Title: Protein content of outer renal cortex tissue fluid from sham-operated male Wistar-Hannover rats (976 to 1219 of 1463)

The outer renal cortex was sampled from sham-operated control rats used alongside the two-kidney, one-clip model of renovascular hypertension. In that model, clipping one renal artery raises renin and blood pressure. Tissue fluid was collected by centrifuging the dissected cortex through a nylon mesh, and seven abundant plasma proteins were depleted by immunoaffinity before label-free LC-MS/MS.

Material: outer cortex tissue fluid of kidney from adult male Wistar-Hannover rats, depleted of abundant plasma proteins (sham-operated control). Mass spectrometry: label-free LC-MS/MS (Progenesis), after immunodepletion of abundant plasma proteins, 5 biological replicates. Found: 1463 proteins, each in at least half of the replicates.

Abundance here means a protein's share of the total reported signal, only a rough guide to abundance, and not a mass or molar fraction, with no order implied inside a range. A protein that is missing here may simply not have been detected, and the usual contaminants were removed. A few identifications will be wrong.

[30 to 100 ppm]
- Ahcyl1 – S-adenosylhomocysteine hydrolase-like protein 1 [B5DFN2]
- Amdhd2 – N-acetylglucosamine-6-phosphate deacetylase [Q5BJY6]
- Apcs – Serum amyloid P-component [P23680]
- Apoa4 – Apolipoprotein A-IV [P02651]
- Arl3 – ADP-ribosylation factor-like protein 3 [P37996]
- Cfl2 – Cofilin 2, muscle (Predicted), isoform CRA_b (Protein Cfl2) [M0RC65]
- Copg1 – Coatomer subunit gamma-1 [Q4AEF8]
- Copz1 – Coatomer protein complex, subunit zeta 1 (Predicted) (Protein Copz1) [D4A8T3]
- Ctsz – Cathepsin Z [Q9R1T3]
- Ddx1 – ATP-dependent RNA helicase DDX1 [Q641Y8]
- Eif3f – Eukaryotic translation initiation factor 3, subunit 5 (Epsilon) (Predicted), isoform CRA_a (Protein Eif3f) [D4AC36]
- Eno3 – Beta-enolase [P15429]
- Erap1 – Endoplasmic reticulum aminopeptidase 1 [Q9JJ22]
- Fam49b – Fam49b protein (Protein Fam49b) (Similar to 0910001A06Rik protein (Predicted), isoform CRA_a) [B2GUZ9]
- Fasn – Fatty acid synthase [P12785]
- Fkbp1a – Peptidyl-prolyl cis-trans isomerase FKBP1A [Q62658]
- Gstm7 – Glutathione S-transferase Mu 7 [P08009]
- H6pd – Hexose-6-phosphate dehydrogenase (Glucose 1-dehydrogenase) (Predicted), isoform CRA_b (Protein H6pd) [D4A7D7]
- Hyou1 – Hypoxia up-regulated protein 1 [Q63617]
- Itih2 – Protein Itih2 [D3ZFH5]
- Kif5b – Kinesin-1 heavy chain [Q2PQA9]
- Kpna4 – Importin subunit alpha [Q56R17]
- Lamb1 – Protein Lamb1 [D3ZQN7]
- Lancl1 – Glutathione S-transferase LANCL1 [Q9QX69]
- Lmnb2 – Protein Lmnb2 [D3ZLC1]
- Mapk3 – Mitogen-activated protein kinase 3 [P21708]
- Mgam – Protein Mgam [D3ZTX4]
- Mycbp – Protein Mycbp (RCG31143) [D4A7F2]
- Nedd8 – Ubiquitin-like protein NEDD8 [Q71UE8]
- Npepl1 – Aminopeptidase-like 1 (Predicted) (Protein Npepl1) [D4A3E2]
- Oxnad1 – Oxidoreductase NAD-binding domain containing 1 (Predicted), isoform CRA_b (Protein Oxnad1) [D4A0Y4]
- Oxsm – 3-oxoacyl-[acyl-carrier-protein] synthase, mitochondrial (EC 2.3.1.41) [G3V6R7]
- P81828 – Urinary protein 2
- Phyh – Phytanoyl-CoA dioxygenase, peroxisomal [P57093]
- Psmd13 – 26S proteasome non-ATPase regulatory subunit 13 [B0BN93]
- Psmd14 – Proteasome (Prosome, macropain) 26S subunit, non-ATPase, 14 (Protein Psmd14) (Psmd14 protein) (RCG26455, isoform CRA_b) [Q4V8E2]
- Psmd2 – 26S proteasome non-ATPase regulatory subunit 2 [Q4FZT9]
- Ranbp1 – Protein Ranbp1 (RCG36598) [D4A2G9]
- Rap1b – Ras-related protein Rap-1b [Q62636]
- Rpia – Protein Rpia (Ribose 5-phosphate isomerase A (Predicted)) [D4A7L6]
- Rpl10a – Large ribosomal subunit protein uL1 [P62907]
- Rpl7 – Large ribosomal subunit protein uL30 [P05426]
- Sat2 – Sodium-coupled neutral amino acid transporter 2 (Spermidine/spermine N1-acetyl transferase 2 (Predicted), isoform CRA_a) [D3Z9J8]
- Serpina3k – Serine protease inhibitor A3K [P05545]
- Tmod3 – Protein Tmod3 (RCG25684, isoform CRA_a) (Tropomodulin 3) [Q6AXW2]
- Tpd52l2 – Tumor protein D54 [Q6PCT3]
- Tsta3 – Protein Tsta3 (Tissue specific transplantation antigen P35B (Predicted), isoform CRA_a) [G3V762]
- Tubb2a – Tubulin beta-2A chain [P85108]
- Ube2k – Huntingtin interacting protein 2 (Predicted), isoform CRA_a (Protein Ube2k) [D3ZXS8]
- Vnn1 – Protein Vnn1 (Vanin 1) [Q4KLZ0]
- Xpo1 – Exportin-1 [Q80U96]

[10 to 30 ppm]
- Aars1 – Alanine--tRNA ligase, cytoplasmic [P50475]
- Abcc4 – ATP-binding cassette subfamily C member 4 [F1M3J4]
- Acad9 – Complex I assembly factor ACAD9, mitochondrial [B1WC61]
- Acot4 – Protein Acot4 (RCG20987) [D3ZIQ1]
- Acsm5 – Acyl-coenzyme A synthetase ACSM5, mitochondrial [Q6AYT9]
- Actr1a – Alpha-centractin [P85515]
- Adi1 – Acireductone dioxygenase [Q562C9]
- Afdn – Afadin [O35889]
- Anks4b – Protein Anks4b [M0RBX2]
- Ap3b1 – Adaptor-related protein complex 3, beta 1 subunit (Predicted), isoform CRA_b (Protein Ap3b1) [D3ZIF5]
- Apoa1 – Apolipoprotein A-I [P04639]
- Atp1b1 – Sodium/potassium-transporting ATPase subunit beta-1 [P07340]
- Atp6v1c2 – V-type proton ATPase subunit C 2 [Q6AYE4]
- Auh – Methylglutaconyl-CoA hydratase, mitochondrial [F1LU71]
- Bub3 – Protein Bub3 [D4A567]
- Bzw1 – eIF5-mimic protein 2 [Q6P7P5]
- Bzw2 – eIF5-mimic protein 1 [Q9WTT7]
- C4 – Complement C4 [P08649]
- Cab39 – Calcium binding protein 39 (Predicted), isoform CRA_a (Protein Cab39) [D3ZJ77]
- Cald1 – Non-muscle caldesmon [Q62736]
- Calu – Calumenin (RCG28015, isoform CRA_b) [G3V6S3]
- Capg – Macrophage-capping protein [Q6AYC4]
- Cbx1 – Protein Cbx1 (RCG35120, isoform CRA_a) [D4A3T3]
- Celf1 – CUGBP Elav-like family member 1 [Q4QQT3]
- Chkb – Choline/ethanolamine kinase [O54783]
- Cltb – Clathrin light chain B [P08082]
- Cnn2 – Protein Cnn2 [D3ZRX9]
- Col4a2 – Protein Col4a2 [F1M6Q3]
- Cope – Protein Cope [G3V8Q1]
- Cops3 – COP9 signalosome complex subunit 3 [Q68FW9]
- Cops7a – Protein Cops7a [G3V8Z9]
- Cops8 – COP9 signalosome complex subunit 8 [Q6P4Z9]
- Coq9 – Ubiquinone biosynthesis protein COQ9, mitochondrial [Q68FT1]
- Cpt2 – Carnitine O-palmitoyltransferase 2, mitochondrial [P18886]
- Ctbs – Di-N-acetylchitobiase [Q01460]
- Cyb5r2 – NADH-cytochrome b5 reductase 2 [Q6AY12]
- Czib – CXXC motif containing zinc binding protein [Q498R7]
- Dag1 – Protein Dag1 [F1M8K0]
- Dctn1 – Dynactin subunit 1 [P28023]
- Dguok – Deoxyguanosine kinase (Predicted), isoform CRA_a (Protein Dguok) [D3ZDE4]
- Dhx9 – DEAH (Asp-Glu-Ala-His) box polypeptide 9 (Predicted) (Protein Dhx9) [D4A9D6]
- Dpp4 – Dipeptidyl peptidase 4 [P14740]
- Dync1h1 – Cytoplasmic dynein 1 heavy chain 1 [P38650]
- Dynll2 – Dynein light chain 2, cytoplasmic [Q78P75]
- Eif2s2 – Eukaryotic translation initiation factor 2, subunit 2 (Beta) (Eukaryotic translation initiation factor 2, subunit 2 (Beta), isoform CRA_a) (Protein Eif2s2) [Q6P685]
- Eif4e – Eukaryotic translation initiation factor 4E [P63074]
- Eif5b – Eukaryotic translation initiation factor 5B [B2GUV7]
- Emilin1 – Elastin microfibril interfacer 1 (Predicted), isoform CRA_b (Protein Emilin1) [D3Z9E1]
- Etf1 – Eukaryotic peptide chain release factor subunit 1 [Q5U2Q7]
- F9 – Coagulation factor IX [P16296]
- Farsa – Phenylalanine--tRNA ligase alpha subunit [Q505J8]
- Fdps – Farnesyl pyrophosphate synthase [P05369]
- Fis1 – Mitochondrial fission 1 protein [P84817]
- Gaa – Lysosomal alpha-glucosidase [Q6P7A9]
- Galt – Galactose-1-phosphate uridylyltransferase [P43424]
- Gbp4 – Protein Gbp4 (RCG28728, isoform CRA_b) [D3ZQL3]
- Gfm1 – Elongation factor G, mitochondrial [Q07803]
- Ggact – Gamma-glutamylaminecyclotransferase [Q4KM86]
- Gls – Glutaminase kidney isoform, mitochondrial [P13264]
- Gmppb – GDP-mannose pyrophosphorylase B (Predicted), isoform CRA_a (Protein Gmppb) [D4A746]
- Gpd1l – Protein Gpd1l [D3ZAP9]
- Gps1 – COP9 signalosome complex subunit 1 [P97834]
- Gpx4 – Phospholipid hydroperoxide glutathione peroxidase [P36970]
- Gspt1 – G1 to S phase transition 1 (Protein Gspt1) (Protein LOC100911685) [Q6AYD5]
- Gstk1 – Glutathione S-transferase kappa 1 [P24473]
- Hacl1 – 2-hydroxyacyl-CoA lyase 1 [Q8CHM7]
- Hadhb – Trifunctional enzyme subunit beta, mitochondrial [Q60587]
- Hddc3 – HD domain containing 3 (Predicted), isoform CRA_b (Protein Hddc3) [D4A500]
- Hdgf – Hepatoma-derived growth factor [Q8VHK7]
- Hnrnph1 – Heterogeneous nuclear ribonucleoprotein H [Q8VHV7]
- Hnrpll – Protein Hnrpll [D4A3E1]
- Hs1bp3 – Protein Hs1bp3 [D4A6D9]
- Ilf3 – Interleukin enhancer-binding factor 3 [Q9JIL3]
- Ilk – Scaffold protein ILK [Q99J82]
- Impa2 – Inositol monophosphatase 2 [Q8CIN7]
- Ipo5 – Protein Ipo5 [D4A781]
- Isyna1 – Inositol-3-phosphate synthase 1 [Q6AYK3]
- Itih1 – Inter-alpha trypsin inhibitor, heavy chain 1 (Predicted), isoform CRA_a (Itih1 protein) (Protein Itih1) [B2RYM3]
- Keg1 – Glycine N-acyltransferase-like protein Keg1 [Q9Z2Y0]
- Khdrbs1 – KH domain-containing, RNA-binding, signal transduction-associated protein 1 [Q91V33]
- Kng1 – Kininogen-1 [P08934]
- Ktn1 – Protein Ktn1 [D4A4Z9]
- Lama1 – Laminin, alpha 1 (Protein Lama1) [D4A409]
- Lamtor2 – Protein Lamtor2 (RCG62440, isoform CRA_b) [D4A465]
- Lasp1 – LIM and SH3 domain protein 1 [Q99MZ8]
- Letm1 – Mitochondrial proton/calcium exchanger protein [Q5XIN6]
- Lmo7 – Protein Lmo7 [E9PTK8]
- LOC100360750 – Protein LOC100360750 (Protein Lsm6) (RCG51654, isoform CRA_a) (RCG63582, isoform CRA_b) [D3ZG07]
- LOC100365502 – Protein LOC100365502 [F1LXE5]
- LOC100911365 – Parkinson disease 7 domain containing 1 (Predicted), isoform CRA_a (Protein LOC100911365) [D3ZVI9]
- LOC100911774 – Protein LOC100911774 (RCG53953, isoform CRA_a) (Tubulin folding cofactor B) (ZH14 protein) [Q1RP74]
- LOC100912106 – Protein LOC100912106 (RCG53732, isoform CRA_a) [D4ADF5]
- LOC120096209 – glyceraldehyde-3-phosphate dehydrogenase (phosphorylating) [F1M4G6]
- Lsm12 – Protein Lsm12 (Putative uncharacterized protein RGD1309441_predicted) [D4A8G0]
- Lsm7 – LSM7 homolog, U6 small nuclear RNA associated (S. cerevisiae) (Predicted), isoform CRA_d (Protein Lsm7) [D4A2D8]
- Lypla2 – Acyl-protein thioesterase 2 [Q9QYL8]
- M0R5H9 – Uncharacterized protein
- Manf – Mesencephalic astrocyte-derived neurotrophic factor [P0C5H9]
- Map2k1 – Dual specificity mitogen-activated protein kinase kinase 1 [Q01986]
- Mapk14 – Mitogen-activated protein kinase 14 [P70618]
- Mavs – Mitochondrial antiviral-signaling protein [Q66HG9]
- Mcam – Cell surface glycoprotein MUC18 [Q9EPF2]
- Mccc1 – Methylcrotonoyl-CoA carboxylase subunit alpha, mitochondrial [Q5I0C3]
- Mccc2 – Methylcrotonoyl-CoA carboxylase beta chain, mitochondrial [Q5XIT9]
- Mdp1 – Protein Mdp1 (Similar to magnesium-dependent phosphatase-1 (Predicted), isoform CRA_b) [D4A4U3]
- Mecr – Enoyl-[acyl-carrier-protein] reductase, mitochondrial [Q9Z311]
- Mlec – Malectin [Q5FVQ4]
- Mme – Neprilysin [P07861]
- Mri1 – Methylthioribose-1-phosphate isomerase [Q5HZE4]
- Mrpl12 – Protein Mrpl12 [D3ZXF9]
- Naa38 – LSM8 homolog, U6 small nuclear RNA associated (S. cerevisiae) (LSM8 homolog, U6 small nuclear RNA associated (S. cerevisiae) (Predicted)) (Protein Naa38) [B2RZB6]
- Ndrg2 – Protein NDRG2 [Q8VBU2]
- Nid2 – Nidogen-2 [B5DFC9]
- Nudt5 – ADP-sugar pyrophosphatase [Q6AY63]
- Ola1 – Obg-like ATPase 1 [A0JPJ7]
- Orm1 – Alpha-1-acid glycoprotein [P02764]
- Oxsr1 – Oxidative-stress responsive 1 (Predicted) (Protein Oxsr1) [D3ZUC9]
- P81827 – Urinary protein 1
- Pabpn1 – Poly(A) binding protein, nuclear 1, isoform CRA_a (Protein Pabpn1) [G3V7Z8]
- Pcbp3 – Poly(RC) binding protein 3 (Protein Pcbp3) [Q6AY48]
- Pdlim1 – PDZ and LIM domain protein 1 [P52944]
- Pfdn5 – Prefoldin 5 (Predicted), isoform CRA_a (Prefoldin subunit 5) (Protein Pfdn5) [B5DFN4]
- Pfdn6 – H2-K region expressed gene 2, rat orthologue (MHC class II region expressed gene KE2, isoform CRA_a) (Protein Pfdn6) [Q6MGC4]
- Phykpl – Agxt2l2 protein (Protein LOC100910122) [B0BNC4]
- Plaa – Phospholipase A-2-activating protein [P54319]
- Pmpca – Mitochondrial-processing peptidase subunit alpha [P20069]
- Por – NADPH--cytochrome P450 reductase [P00388]
- Ppm1a – Protein phosphatase 1A [P20650]
- Ppp1cb – Serine/threonine-protein phosphatase PP1-beta catalytic subunit [P62142]
- Ppp1cc – Serine/threonine-protein phosphatase PP1-gamma catalytic subunit [P63088]
- Ppp5c – Serine/threonine-protein phosphatase 5 [P53042]
- Prkcsh – Protein Prkcsh (Protein kinase C substrate 80K-H) (Protein kinase C substrate 80K-H (Predicted), isoform CRA_b) [B1WC34]
- Psmb10 – Proteasome subunit beta type-10 [Q4KM35]
- Psmd12 – Proteasome (Prosome, macropain) 26S subunit, non-ATPase, 12 (Protein Psmd12) [Q5XIC6]
- Psmd5 – Proteasome (Prosome, macropain) 26S subunit, non-ATPase, 5 (Predicted), isoform CRA_a (Protein Psmd5) [G3V8G2]
- Psmd6 – Proteasome (Prosome, macropain) 26S subunit, non-ATPase, 6 (Proteasome (Prosome, macropain) 26S subunit, non-ATPase, 6, isoform CRA_a) (Protein Psmd6) [Q6PCT9]
- Puf60 – Poly(U)-binding-splicing factor PUF60 [Q9WV25]
- Pygb – Glycogen phosphorylase, brain form [P53534]
- Q63010 – Liver carboxylesterase B-1
- Rab5a – Ras-related protein Rab-5A [M0RC99]
- Rab8a – Ras-related protein Rab-8A [P35280]
- Rbbp7 – Histone-binding protein RBBP7 [Q71UF4]
- Rbpms – RNA-binding protein with multiple splicing [A0A8I6G705]
- Rcc1 – LOC682908 protein (Protein Rcc1) (RCG31301, isoform CRA_a) [B1H227]
- Rdx – Protein Rdx [E9PT65]
- Rexo2 – Oligoribonuclease, mitochondrial [Q5U1X1]
- RGD1309922 – Protein RGD1309922 [F1LM55]
- RGD1562409 – Protein LOC100911966 [D3ZJH5]
- Rhoc – Protein Rhoc (Ras homolog gene family, member C) [B2RYP0]
- Rlc-a/Myl12b – Myosin regulatory light chain RLC-A [P13832]
- Rpl15 – Large ribosomal subunit protein eL15 [P61314]
- Rpl17 – Large ribosomal subunit protein uL22 [P24049]
- Rpl6 – Large ribosomal subunit protein eL6 [P21533]
- Rpl9 – Large ribosomal subunit protein uL6 [P17077]
- Rps18 – Small ribosomal subunit protein uS13 [P62271]
- Rps21 – Small ribosomal subunit protein eS21 [P05765]
- Rps3a – Small ribosomal subunit protein eS1 [P49242]
- Rps4x – Small ribosomal subunit protein eS4 [P62703]
- Rps8 – Small ribosomal subunit protein eS8 [P62243]
- S100a4 – Protein S100-A4 [P05942]
- Sae1 – SUMO-activating enzyme subunit 1 [Q6AXQ0]
- Safb – Scaffold attachment factor B1 [O88453]
- Sec22b – Vesicle-trafficking protein SEC22b [Q4KM74]
- Sec24c – LOC685144 protein (Protein Sec24c) (RCG41932) [B5DEG8]
- Serpinb1a – Leukocyte elastase inhibitor A [Q4G075]
- Sf3a1 – Protein Sf3a1 (Splicing factor 3a, subunit 1 (Predicted)) [D3ZQM0]
- Snx1 – Sorting nexin-1 [Q99N27]
- Snx3 – Sorting nexin-3 [Q5U211]
- Spp1 – Osteopontin [P08721]
- Spp2 – Secreted phosphoprotein 24 [Q62740]
- Srsf2 – Serine/arginine-rich splicing factor 2 [Q6PDU1]
- Stat3 – Signal transducer and activator of transcription 3 [P52631]
- Stxbp2 – Syntaxin-binding protein 2 [Q62753]
- Sult1b1 – Sulfotransferase 1B1 [P52847]
- Syap1 – Protein Syap1 (Synapse associated protein 1) [Q6AYB6]
- Tbca – Tubulin-specific chaperone A [Q6PEC1]
- Thumpd1 – Protein Thumpd1 (THUMP domain containing 1) [Q5M943]
- Timm9 – Mitochondrial import inner membrane translocase subunit Tim9 [Q9WV97]
- Tpm1 – Tropomyosin 1, alpha, isoform CRA_c (Tropomyosin alpha-1 chain) [F7FK40]
- Ttll12 – Protein Ttll12 [D4A1Q9]
- Uap1 – Protein Uap1 [D3ZF39]
- Uap1l1 – Protein Uap1l1 (Uap1l1 protein) [B5DEH4]
- Ube2i – SUMO-conjugating enzyme UBC9 [P63281]
- Ube2v2 – Ubiquitin-conjugating enzyme E2 variant 2 [Q7M767]
- Ubxn1 – UBX domain-containing protein 1 [Q499N6]
- Ufc1 – Ubiquitin-fold modifier-conjugating enzyme 1 [Q6BBI8]
- Umps – Protein Umps (Uridine monophosphate synthetase) (Uridine monophosphate synthetase, isoform CRA_a) [Q4QQS7]
- Upp1 – Protein Upp1 (Uridine phosphorylase 1) (Uridine phosphorylase 1, isoform CRA_a) [Q499V1]
- Vasp – Protein Vasp [F7EWC1]
- Vtn – Protein Vtn (Vitronectin) (Vitronectin, isoform CRA_b) [Q3KR94]
- Wars1 – Tryptophan--tRNA ligase, cytoplasmic [Q6P7B0]
- Wfdc2 – WAP four-disulfide core domain protein 2 [Q8CHN3]
- Zbed5 – Protein Zbed5 (RCG21454) [D3ZTR5]